Title: ATP1A2 Sodium/potassium-transporting ATPase subunit alpha-2, Sus scrofa [D2WKD8]

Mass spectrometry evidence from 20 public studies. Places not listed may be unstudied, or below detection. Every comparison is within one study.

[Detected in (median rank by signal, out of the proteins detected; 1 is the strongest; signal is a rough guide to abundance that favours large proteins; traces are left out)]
- cerebral cortex	no. 17 of 4600 (1 study)
- caudate nucleus	no. 69 of 5100 (1 study)
- sperm	no. 63 of 1300 (1 study)
- pancreatic ductal organoids	no. 200 of 8300 (1 study)
- longissimus dorsi muscle	no. 230 of 5100 (1 study)
- cerebral cortex	no. 30 of 44 (1 study)
- skeletal muscle (thigh)	no. 200 of 1700 (1 study)
- vocal fold	no. 200 of 1600 (1 study)
- skeletal muscle (upper arm)	no. 230 of 1600 (1 study)
- artery	no. 440 of 2100 (1 study)
- skeletal muscle	no. 430 of 1800 (4 studies, 220 to 630)
- triceps brachii muscle	no. 410 of 950 (1 study)
- heart left ventricle	no. 790 of 3500 (1 study)
- biceps femoris muscle	no. 410 of 910 (1 study)
- fermented sausage (Sus scrofa with Lactococcus lactis)	no. 860 of 1900 (1 study)
- small intestine submucosa	no. 750 of 1300 (1 study)
- heart	no. 780 of 1400 (1 study)
- pancreas	no. 2200 of 6500 (2 studies, 270 to 4100)
- left ventricle	no. 2000 of 5000 (1 study)
- peripheral blood mononuclear cells	no. 1900 of 2800 (1 study)
- endometrium	no. 2600 of 5100 (1 study)
- right atrium	no. 2600 of 5200 (1 study)
- left atrium	no. 2900 of 5200 (1 study)
- right ventricle	no. 2800 of 5000 (1 study)

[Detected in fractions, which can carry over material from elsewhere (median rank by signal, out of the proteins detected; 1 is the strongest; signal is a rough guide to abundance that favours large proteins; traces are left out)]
- artery, decellularized extracellular matrix	no. 510 of 2400 (1 study)

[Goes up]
- gestational day 108 vs adult [liver microsomes of Göttingen minipigs]: 2x (n=4)

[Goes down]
- postnatal day 28 vs adult [liver microsomes of Göttingen minipigs]: 1.6x (n=4)
- 6 months vs 0 months old, large-body Lijiang pigs [longissimus dorsi muscle of large-body Lijiang pigs]: 1.7x (n=3)